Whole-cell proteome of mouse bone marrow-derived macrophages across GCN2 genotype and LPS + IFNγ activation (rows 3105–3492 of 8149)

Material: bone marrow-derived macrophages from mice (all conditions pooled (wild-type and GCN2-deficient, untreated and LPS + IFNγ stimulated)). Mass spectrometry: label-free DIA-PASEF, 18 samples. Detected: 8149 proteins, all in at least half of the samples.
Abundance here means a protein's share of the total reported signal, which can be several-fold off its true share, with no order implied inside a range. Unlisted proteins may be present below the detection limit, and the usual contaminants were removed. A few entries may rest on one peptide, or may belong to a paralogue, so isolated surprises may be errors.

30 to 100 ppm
gene	protein_id	protein
5031439G07Rik	B1APX2	RIKEN cDNA 5031439G07 gene
Abcb6	Q9DC29	ATP-binding cassette sub-family B member 6
Abcc1	O35379	Multidrug resistance-associated protein 1
Abcc3	B2RX12	ATP-binding cassette sub-family C member 3
Acot8	P58137	Acyl-coenzyme A thioesterase 8
Acss1	Q99NB1	Acetyl-coenzyme A synthetase 2-like, mitochondrial
Ada	P03958	Adenosine deaminase
Adam8	Q05910	Disintegrin and metalloproteinase domain-containing protein 8
Ago2	Q8CJG0	Protein argonaute-2
Agpat4	Q8K4X7	1-acyl-sn-glycerol-3-phosphate acyltransferase delta
Ak4	Q9WUR9	Adenylate kinase 4, mitochondrial
Akap10	O88845	A-kinase anchor protein 10, mitochondrial
Akt1	P31750	RAC-alpha serine/threonine-protein kinase
Alad	P10518	Delta-aminolevulinic acid dehydratase
Angel2	Q8K1C0	Protein angel homolog 2
Ankrd44	B2RXR6	Serine/threonine-protein phosphatase 6 regulatory ankyrin repeat subunit B
Ap1s2	Q3TIV9	AP complex subunit sigma
Apool	Q78IK4	MICOS complex subunit Mic27
App	P12023	Amyloid-beta precursor protein
Appl1	Q8K3H0	DCC-interacting protein 13-alpha
Appl2	Q8K3G9	DCC-interacting protein 13-beta
Aqp1	Q02013	Aquaporin-1
Arhgap24	G3X9N1	Rho GTPase-activating protein 24
Arid3a	Q62431	AT-rich interactive domain-containing protein 3A
Arln	Q99M08	Sarcoplasmic/endoplasmic reticulum calcium ATPase regulator ARLN
Armcx3	Q8BHS6	Armadillo repeat-containing X-linked protein 3
Ash2l	Q91X20	Set1/Ash2 histone methyltransferase complex subunit ASH2
Atg12	Q9CQY1	Ubiquitin-like protein ATG12
Atg5	Q99J83	Autophagy protein 5
Atp7a	A2AG68	P-type Cu(+) transporter
Atp9b	P98195	Probable phospholipid-transporting ATPase IIB
B3GNT2	Q9Z222	N-acetyllactosaminide beta-1,3-N-acetylglucosaminyltransferase 2
B4galt7	Q8R087	Beta-1,4-galactosyltransferase 7
Bad	Q61337	Bcl2-associated agonist of cell death
Bckdk	O55028	Branched-chain alpha-ketoacid dehydrogenase kinase
Becn1	O88597	Beclin-1
Bloc1s1	O55102	Biogenesis of lysosome-related organelles complex 1 subunit 1
Bloc1s3	Q5U5M8	Biogenesis of lysosome-related organelles complex 1 subunit 3
Bltp3b	A2RSJ4	Bridge-like lipid transfer protein family member 3B
Bod1l	E9Q6J5	Biorientation of chromosomes in cell division protein 1-like 1
Btaf1	E9QAE3	B-TFIID TATA-box-binding protein-associated factor 1
C9orf72	Q6DFW0	Guanine nucleotide exchange factor C9orf72 homolog
Casp4	P70343	Caspase-4
Cblb	Q3TTA7	E3 ubiquitin-protein ligase CBL-B
Ccdc43	Q9CR29	Coiled-coil domain-containing protein 43
Ccdc47	Q9D024	PAT complex subunit CCDC47
Ccdc71l	E9Q4T4	Coiled-coil domain-containing 71-like
Ccdc88b	Q4QRL3	Coiled-coil domain-containing protein 88B
Ccdc9	Q8VC31	Coiled-coil domain-containing protein 9
Ccdc90b	Q8C3X2	Coiled-coil domain-containing protein 90B, mitochondrial
Cd28	P31041	T-cell-specific surface glycoprotein CD28
Cd2bp2	Q9CWK3	CD2 antigen cytoplasmic tail-binding protein 2
Cd37	Q61470	Leukocyte antigen CD37
Cd72	P21855	B-cell differentiation antigen CD72
Cdk5rap3	Q99LM2	CDK5 regulatory subunit-associated protein 3
Cep250	Q60952	Centrosome-associated protein CEP250
Cfdp1	O88271	Craniofacial development protein 1
Chmp1a	Q921W0	Charged multivesicular body protein 1a
Chp1	P61022	Calcineurin B homologous protein 1
Churc1	Q6DG52	Protein Churchill
Ciao3	Q7TMW6	Cytosolic iron-sulfur assembly component 3
Cisd1	Q91WS0	CDGSH iron-sulfur domain-containing protein 1
Clec4e	Q9R0Q8	C-type lectin domain family 4 member E
Cnnm4	Q69ZF7	Metal transporter CNNM4
Cnot2	Q8C5L3	CCR4-NOT transcription complex subunit 2
Cnot3	Q8K0V4	CCR4-NOT transcription complex subunit 3
Cog2	Q921L5	Conserved oligomeric Golgi complex subunit 2
Cog6	A0A0R4J0L5	Conserved oligomeric Golgi complex subunit 6
Col6a1	Q04857	Collagen alpha-1(VI) chain
Cpped1	Q8BFS6	Serine/threonine-protein phosphatase CPPED1
Cpsf1	Q9EPU4	Cleavage and polyadenylation specificity factor subunit 1
Cpsf2	O35218	Cleavage and polyadenylation specificity factor subunit 2
Cpsf7	Q8BTV2	Cleavage and polyadenylation specificity factor subunit 7
Crat	P47934	Carnitine O-acetyltransferase
Creb1	Q01147	Cyclic AMP-responsive element-binding protein 1
Cryz	P47199	Quinone oxidoreductase
Csnk2a2	O54833	Casein kinase II subunit alpha'
Ctdp1	Q7TSG2	RNA polymerase II subunit A C-terminal domain phosphatase
Ctu2	Q3U308	Cytoplasmic tRNA 2-thiolation protein 2
Cxcl9	P18340	C-X-C motif chemokine 9
Cyp4v2	Q9DBW0	Cytochrome P450 4V2
Cyp51a1	Q8K0C4	Lanosterol 14-alpha demethylase
Cyria	Q8BHZ0	CYFIP-related Rac1 interactor A
Dbt	P53395	Lipoamide acyltransferase component of branched-chain alpha-keto acid dehydrogenase complex, mitochondrial
Dcaf7	P61963	DDB1- and CUL4-associated factor 7
Dcakd	Q8BHC4	Dephospho-CoA kinase domain-containing protein
Dctn6	Q9WUB4	Dynactin subunit 6
Dcxr	Q91X52	L-xylulose reductase
Ddah2	Q99LD8	Putative hydrolase DDAH2
Dhx29	Q6PGC1	ATP-dependent RNA helicase DHX29
Dhx30	Q99PU8	ATP-dependent RNA helicase DHX30
Dicer1	F8VQ54	Endoribonuclease Dicer
Dip2b	Q3UH60	Disco-interacting protein 2 homolog B
Dis3l2	Q8CI75	DIS3-like exonuclease 2
Dlg1	Q811D0	Disks large homolog 1
Dlgap4	B1AZP2	Disks large-associated protein 4
Dnajc24	Q91ZF0	DnaJ homolog subfamily C member 24
Dpm3	Q9D1Q4	Dolichol-phosphate mannosyltransferase subunit 3
Dpp9	Q8BVG4	Dipeptidyl peptidase 9
Dstyk	Q6XUX1	Dual serine/threonine and tyrosine protein kinase
Dusp23	Q6NT99	Dual specificity protein phosphatase 23
Dxo	O70348	Decapping and exoribonuclease protein
Dynlt1	P51807	Dynein light chain Tctex-type 1
Ebna1bp2	Q9D903	Probable rRNA-processing protein EBP2
Eci2	Q9WUR2	Enoyl-CoA delta isomerase 2
Eif2b1	Q99LC8	Translation initiation factor eIF2B subunit alpha
Eif2b3	B1AUN2	Eukaryotic translation initiation factor 2B, subunit 3
Eif2b4	Q61749	Translation initiation factor eIF2B subunit delta
Eif4enif1	Q9EST3	Eukaryotic translation initiation factor 4E transporter
Eny2	Q9JIX0	Transcription and mRNA export factor ENY2
Ephx1	Q9D379	Epoxide hydrolase 1
Ercc6l	Q8BHK9	DNA excision repair protein ERCC-6-like
Evi2b	Q8VD58	Protein EVI2B
Exoc1	Q8R3S6	Exocyst complex component 1
Exoc4	O35382	Exocyst complex component 4
Exoc6b	A6H5Z3	Exocyst complex component 6B
Exosc10	P56960	Exosome complex component 10
Exosc8	Q9D753	Exosome complex component RRP43
Fam91a1	Q3UVG3	Protein FAM91A1
Fbn1	Q61554	Fibrillin-1
Fdx1	P46656	Adrenodoxin, mitochondrial
Fdxr	Q61578	NADPH:adrenodoxin oxidoreductase, mitochondrial
Fech	P22315	Ferrochelatase, mitochondrial
Fez2	Q6TYB5	Fasciculation and elongation protein zeta-2
Fgd3	Q3TNB8	FYVE, RhoGEF and PH domain-containing protein 3
Fig4	Q91WF7	Polyphosphoinositide phosphatase
Flad1	Q8R123	FAD synthase
Folr1	P35846	Folate receptor alpha
Foxk1	P42128	Forkhead box protein K1
Fto	Q8BGW1	Alpha-ketoglutarate-dependent dioxygenase FTO
Fuca1	Q99LJ1	Tissue alpha-L-fucosidase
Fxn	O35943	Frataxin, mitochondrial
Gabpa	Q00422	GA-binding protein alpha chain
Galc	P54818	Galactocerebrosidase
Gcc1	Q9D4H2	GRIP and coiled-coil domain-containing protein 1
Gemin2	Q9CQQ4	Gem-associated protein 2
Gm20498	E9PVN6	Cytochrome c oxidase assembly protein COX16 homolog, mitochondrial
Gnl1	P36916	Guanine nucleotide-binding protein-like 1
Gnl3	Q8CI11	Guanine nucleotide-binding protein-like 3
Golga5	Q9QYE6	Golgin subfamily A member 5
Golga7	Q91W53	Golgin subfamily A member 7
Golgb1	E9PVZ8	Golgi autoantigen, golgin subfamily b, macrogolgin 1
Golph3l	H3BJ07	Golgi phosphoprotein 3-like
Gstm5	P48774	Glutathione S-transferase Mu 5
Gtf2i	Q3UHU8	General transcription factor II-I
Gys1	Q9Z1E4	Glycogen [starch] synthase, muscle
H2-Aa	P14434	H-2 class II histocompatibility antigen, A-B alpha chain
H2-T23	P06339	H-2 class I histocompatibility antigen, D-37 alpha chain
Hacd3	Q8K2C9	Very-long-chain (3R)-3-hydroxyacyl-CoA dehydratase 3
Hccs	P53702	Holocytochrome c-type synthase
Hcfc2	Q9D968	Host cell factor 2
Hdac1	O09106	Histone deacetylase 1
Hdac9	A0A1B0GT67	Histone deacetylase
Hdgfl2	Q3UMU9	Hepatoma-derived growth factor-related protein 2
Hectd3	Q3U487	E3 ubiquitin-protein ligase HECTD3
Hpf1	Q8CFE2	Histone PARylation factor 1
Hpgd	Q8VCC1	15-hydroxyprostaglandin dehydrogenase [NAD(+)]
Hps5	P59438	BLOC-2 complex member HPS5
Hras	Q61411	GTPase HRas
Hspa14	Q99M31	Heat shock 70 kDa protein 14
Inf2	E9QLA5	Inverted formin-2
Inhca	Q9DBD0	Inhibitor of carbonic anhydrase
Inpp1	P49442	Inositol polyphosphate 1-phosphatase
Ipo11	Q8K2V6	Importin-11
Ipo8	Q7TMY7	Importin-8
Iqgap3	F8VQ29	IQ motif-containing GTPase-activating protein 3
Irf2bpl	Q8K3X4	Probable E3 ubiquitin-protein ligase IRF2BPL
Itpripl2	Q3UV16	Inositol 1,4,5-trisphosphate receptor-interacting protein-like 2
Iws1	Q8C1D8	Protein IWS1 homolog
Jun	P05627	Transcription factor Jun
Junb	P09450	Transcription factor JunB
Kdm1a	Q6ZQ88	Lysine-specific histone demethylase 1A
Kdm2a	P59997	Lysine-specific demethylase 2A
Kiaa2013	Q91X21	Uncharacterized protein KIAA2013
Kras	P32883	GTPase KRas
Lancl1	O89112	Glutathione S-transferase LANCL1
Lox	P28301	Protein-lysine 6-oxidase
Lpcat1	Q3TFD2	Lysophosphatidylcholine acyltransferase 1
Lpp	Q8BFW7	Lipoma-preferred partner homolog
Lrp6	O88572	Low-density lipoprotein receptor-related protein 6
Lrrc20	Q8CI70	Leucine-rich repeat-containing protein 20
Lsm1	Q8VC85	U6 snRNA-associated Sm-like protein LSm1
Lsm12	Q9D0R8	Protein LSM12
Macrod1	Q922B1	ADP-ribose glycohydrolase MACROD1
Man2a2	Q8BRK9	Alpha-mannosidase 2x
Map3k20	Q9ESL4	Mitogen-activated protein kinase kinase kinase 20
Max	P28574	Protein max
Mblac2	Q8BL86	Acyl-coenzyme A thioesterase MBLAC2
Mcee	Q9D1I5	Methylmalonyl-CoA epimerase, mitochondrial
Mcmbp	Q8R3C0	Mini-chromosome maintenance complex-binding protein
Metap1	Q8BP48	Methionine aminopeptidase 1
Mettl7a1	Q8C6B0	Methyltransferase-like 7A1
Milr1	Q3TB92	Allergin-1
Mindy1	Q76LS9	Ubiquitin carboxyl-terminal hydrolase MINDY-1
Mios	Q8VE19	GATOR2 complex protein MIOS
Mki67	E9PVX6	Proliferation marker protein Ki-67
Mmp12	P34960	Macrophage metalloelastase
Mrpl13	Q9D1P0	Large ribosomal subunit protein uL13m
Mrpl14	Q9D1I6	Large ribosomal subunit protein uL14m
Mrpl17	Q9D8P4	Large ribosomal subunit protein bL17m
Mrpl4	Q9DCU6	Large ribosomal subunit protein uL4m
Mrpl47	Q8K2Y7	Large ribosomal subunit protein uL29m
Mrps5	Q99N87	Small ribosomal subunit protein uS5m
Mrtfa	Q8K4J6	Myocardin-related transcription factor A
Msh6	P54276	DNA mismatch repair protein Msh6
Mtch1	Q791T5	Mitochondrial carrier homolog 1
Mtcl2	E1U8D0	Microtubule cross-linking factor 2
Mtmr9	Q9Z2D0	Myotubularin-related protein 9
Naaa	Q9D7V9	N-acylethanolamine-hydrolyzing acid amidase
Nav2	E9Q842	Neuron navigator 2
Nbeal2	Q6ZQA0	Neurobeachin-like protein 2
Nck2	O55033	Cytoplasmic protein NCK2
Nelfe	P19426	Negative elongation factor E
Nes	Q6P5H2	Nestin
Neu1	O35657	Sialidase-1
Nfic	P70255	Nuclear factor 1 C-type
Nfs1	Q9Z1J3	Cysteine desulfurase
Nhlrc2	Q8BZW8	NHL repeat-containing protein 2
Nob1	Q8BW10	RNA-binding protein NOB1
Nos2	P29477	Nitric oxide synthase, inducible
Nosip	Q9D6T0	Nitric oxide synthase-interacting protein
Notch1	Q01705	Neurogenic locus notch homolog protein 1
Nr2c2ap	Q3TV70	Nuclear receptor 2C2-associated protein
Nr3c1	P06537	Glucocorticoid receptor
Nrm	Q8VC65	Nurim
Nub1	P54729	NEDD8 ultimate buster 1
Nubp1	Q9R060	Cytosolic Fe-S cluster assembly factor NUBP1
Nubp2	Q9R061	Cytosolic Fe-S cluster assembly factor NUBP2
Nudt2	P56380	Bis(5'-nucleosyl)-tetraphosphatase [asymmetrical]
Nudt9	Q8BVU5	ADP-ribose pyrophosphatase, mitochondrial
Nup50	Q9JIH2	Nuclear pore complex protein Nup50
Nup58	Q8R332	Nucleoporin p58/p45
Odr4	Q4PJX1	Protein odr-4 homolog
Pacs2	Q3V3Q7	Phosphofurin acidic cluster sorting protein 2
Papss2	O88428	Bifunctional 3'-phosphoadenosine 5'-phosphosulfate synthase 2
Parvb	Q9ES46	Beta-parvin
Parvg	Q9ERD8	Gamma-parvin
Pbk	Q9JJ78	Lymphokine-activated killer T-cell-originated protein kinase
Pcf11	G3X9Z4	Pre-mRNA cleavage complex 2 protein Pcf11
Pcyox1	Q9CQF9	Prenylcysteine oxidase 1
Pex5	O09012	Peroxisomal targeting signal 1 receptor
Pggt1b	Q8BUY9	Geranylgeranyl transferase type-1 subunit beta
Pgm3	Q9CYR6	Phosphoacetylglucosamine mutase
Phf11	A6H5X4	PHD finger protein 11
Piezo1	E2JF22	Piezo-type mechanosensitive ion channel component 1
Pik3r5	Q5SW28	Phosphoinositide 3-kinase regulatory subunit 5
Pik3r6	Q3U6Q4	Phosphoinositide 3-kinase regulatory subunit 6
Pip4p1	Q3TWL2	Type 1 phosphatidylinositol 4,5-bisphosphate 4-phosphatase
Pip5k1c	O70161	Phosphatidylinositol 4-phosphate 5-kinase type-1 gamma
Pirb	P97484	Paired immunoglobulin-like receptor B
Pitpnb	P53811	Phosphatidylinositol transfer protein beta isoform
Pitrm1	Q8K411	Presequence protease, mitochondrial
Plbd1	Q8VCI0	Phospholipase B-like 1
Plch1	Q4KWH5	1-phosphatidylinositol 4,5-bisphosphate phosphodiesterase eta-1
Plekho1	Q9JIY0	Pleckstrin homology domain-containing family O member 1
Plrg1	Q922V4	Pleiotropic regulator 1
Pogz	Q8BZH4	Pogo transposable element with ZNF domain
Poldip3	Q8BG81	Polymerase delta-interacting protein 3
Polr2e	Q80UW8	DNA-directed RNA polymerases I, II, and III subunit RPABC1
Ppcs	Q8VDG5	Phosphopantothenate--cysteine ligase
Ppig	A2AR02	Peptidyl-prolyl cis-trans isomerase G
Ppp1r9b	Q6R891	Neurabin-2
Ppwd1	Q8CEC6	Peptidylprolyl isomerase domain and WD repeat-containing protein 1
Prkra	Q9WTX2	Interferon-inducible double-stranded RNA-dependent protein kinase activator A
Prpsap2	Q8R574	Phosphoribosyl pyrophosphate synthase-associated protein 2
Prune1	Q8BIW1	Exopolyphosphatase PRUNE1
Prxl2b	Q9DB60	Prostamide/prostaglandin F synthase
Psmf1	Q8BHL8	Proteasome inhibitor PI31 subunit
Ptcd3	Q14C51	Small ribosomal subunit protein mS39
Ptgs1	P22437	Prostaglandin G/H synthase 1
Ptrh2	Q8R2Y8	Peptidyl-tRNA hydrolase 2, mitochondrial
Pts	Q9R1Z7	6-pyruvoyl tetrahydrobiopterin synthase
Pus10	Q9D3U0	tRNA pseudouridine synthase Pus10
Pxn	Q8VI36	Paxillin
Q8C5K5	Q8C5K5	Uncharacterized protein CXorf38 homolog
Rab12	P35283	Ras-related protein Rab-12
Rab13	Q9DD03	Ras-related protein Rab-13
Rab3gap2	Q8BMG7	Rab3 GTPase-activating protein non-catalytic subunit
Rab43	Q8CG50	Ras-related protein Rab-43
Rab5b	P61021	Ras-related protein Rab-5B
Rad50	P70388	DNA repair protein RAD50
Rae1	Q8C570	mRNA export factor
Ramac	Q9CQY2	RNA guanine-N7 methyltransferase activating subunit
Ranbp9	P69566	Ran-binding protein 9
Rasa2	P58069	Ras GTPase-activating protein 2
Rasa3	Q60790	Ras GTPase-activating protein 3
Rbbp6	P97868	E3 ubiquitin-protein ligase RBBP6
Rbm26	Q6NZN0	RNA-binding protein 26
Rbm47	Q91WT8	RNA-binding protein 47
Rbm5	Q91YE7	RNA-binding protein 5
Rbm6	S4R1W5	RNA-binding motif protein 6
Rcn2	Q8BP92	Reticulocalbin-2
Rcn3	Q8BH97	Reticulocalbin-3
Rgs14	P97492	Regulator of G-protein signaling 14
Rhob	P62746	Rho-related GTP-binding protein RhoB
Rmdn1	Q9DCV4	Regulator of microtubule dynamics protein 1
Rnasel	Q05921	2-5A-dependent ribonuclease
Rnf20	Q5DTM8	E3 ubiquitin-protein ligase BRE1A
Rnf40	Q3U319	E3 ubiquitin-protein ligase BRE1B
Rps6ka5	Q8C050	Ribosomal protein S6 kinase alpha-5
Rptor	Q8K4Q0	Regulatory-associated protein of mTOR
Rrm2b	Q6PEE3	Ribonucleoside-diphosphate reductase subunit M2 B
Rtf1	A2AQ19	RNA polymerase-associated protein RTF1 homolog
Sash3	Q8K352	SAM and SH3 domain-containing protein 3
Sav1	Q8VEB2	Protein salvador homolog 1
Sbno1	Q689Z5	Protein strawberry notch homolog 1
Scaf11	E9PZM7	SR-related CTD-associated factor 11
Sccpdh	Q8R127	Saccharopine dehydrogenase-like oxidoreductase
Serpinb6b	O08804	NK13
Sestd1	Q80UK0	SEC14 domain and spectrin repeat-containing protein 1
Sf3b4	Q8QZY9	Splicing factor 3B subunit 4
Sfswap	Q3USH5	Splicing factor, suppressor of white-apricot homolog
Sh3bp5	Q9Z131	SH3 domain-binding protein 5
Shmt1	P50431	Serine hydroxymethyltransferase, cytosolic
Siae	P70665	Sialate O-acetylesterase
Slc35b2	Q91ZN5	Adenosine 3'-phospho 5'-phosphosulfate transporter 1
Smad2	Q62432	Mothers against decapentaplegic homolog 2
Smap	Q9R0P4	Small acidic protein
Smcr8	Q3UMB5	Guanine nucleotide exchange protein SMCR8
Snapin	Q9Z266	SNARE-associated protein Snapin
Snx15	Q91WE1	Sorting nexin-15
Snx18	Q8C788	Sorting nexin
Spin1	Q61142	Spindlin-1
Srp14	P16254	Signal recognition particle 14 kDa protein
Srsf10	Q9R0U0	Serine/arginine-rich splicing factor 10
Ssbp1	Q8R2K3	Single-stranded DNA-binding protein, mitochondrial
Ssu72	Q9CY97	RNA polymerase II subunit A C-terminal domain phosphatase SSU72
Stag2	O35638	Cohesin subunit SA-2
Stk3	Q9JI10	Serine/threonine-protein kinase 3
Stx6	Q9JKK1	Syntaxin-6
Suz12	Q80U70	Polycomb protein Suz12
Swi5	A0A0A0MQ99	DNA repair protein SWI5 homolog
Synrg	Q5SV85	Synergin gamma
Tanc1	Q0VGY8	Protein TANC1
Tbc1d1	Q60949	TBC1 domain family member 1
Tbc1d4	Q8BYJ6	TBC1 domain family member 4
Tbl2	Q9R099	Transducin beta-like protein 2
Tbl3	Q8C4J7	Transducin beta-like protein 3
Tep1	P97499	Telomerase protein component 1
Thbs4	Q9Z1T2	Thrombospondin-4
Thumpd3	P97770	tRNA (guanine(6)-N(2))-methyltransferase THUMP3
Tle3	Q08122	Transducin-like enhancer protein 3
Tmem9b	Q9JJR8	Transmembrane protein 9B
Tnfaip8	Q921Z5	Tumor necrosis factor alpha-induced protein 8
Tor1b	Q9ER41	Torsin-1B
Tor3a	Q9ER38	Torsin-3A
Tp53bp2	Q8CG79	Apoptosis-stimulating of p53 protein 2
Traf6	P70196	TNF receptor-associated factor 6
Trappc13	Q3TIR1	Trafficking protein particle complex subunit 13
Trappc9	Q3U0M1	Trafficking protein particle complex subunit 9
Trim34a	Q99PP6	E3 ubiquitin-protein ligase TRIM34A
Trir	Q9D735	Telomerase RNA component interacting RNase
Trmt5	Q9D0C4	tRNA (guanine(37)-N(1))-methyltransferase
Ttc27	Q8CD92	Tetratricopeptide repeat protein 27
Tubb4a	Q9D6F9	Tubulin beta-4A chain
Tubg1	P83887	Tubulin gamma-1 chain
Tut7	Q5BLK4	Terminal uridylyltransferase 7
Txlna	Q6PAM1	Alpha-taxilin
Txndc9	Q9CQ79	Thioredoxin domain-containing protein 9
Uba3	Q8C878	NEDD8-activating enzyme E1 catalytic subunit
Ubac2	Q8R1K1	Ubiquitin-associated domain-containing protein 2
Ube2h	P62257	Ubiquitin-conjugating enzyme E2 H
Ube2r2	Q6ZWZ2	Ubiquitin-conjugating enzyme E2 R2
Ube4a	G3X9Y5	Ubiquitin conjugation factor E4 A
Ubqln2	Q9QZM0	Ubiquilin-2
Ubr5	A0A2I3BQS6	E3 ubiquitin-protein ligase UBR5
Ubxn6	Q99PL6	UBX domain-containing protein 6
Uck2	A0A0A6YXG9	Uridine/cytidine kinase
Upf2	A2AT37	Regulator of nonsense transcripts 2
Usf1	Q61069	Upstream stimulatory factor 1
Vps36	Q91XD6	Vacuolar protein-sorting-associated protein 36
Vps53	Q8CCB4	Vacuolar protein sorting-associated protein 53 homolog
Wapl	Q65Z40	Wings apart-like protein homolog
Wdr12	Q9JJA4	Ribosome biogenesis protein WDR12
Wdr33	Q8K4P0	pre-mRNA 3' end processing protein WDR33
Wdr36	Q3TA68	WD repeat domain 36
Wdr6	Q99ME2	tRNA (34-2'-O)-methyltransferase regulator WDR6
Xpot	Q9CRT8	Exportin-T
Ylpm1	D3YWX2	YLP motif-containing protein 1
Zbtb8os	Q505B7	Protein archease
Zc3h11a	Q6NZF1	Zinc finger CCCH domain-containing protein 11A
Zc3h15	Q3TIV5	Zinc finger CCCH domain-containing protein 15
Zdhhc20	Q5Y5T1	Palmitoyltransferase ZDHHC20
Zfp36	P22893	mRNA decay activator protein ZFP36
Zic2	Q62520	Zinc finger protein ZIC 2
Znf638	Q61464	Zinc finger protein 638
Zranb2	Q9R020	Zinc finger Ran-binding domain-containing protein 2
Zwilch	G3X9Z0	Protein zwilch homolog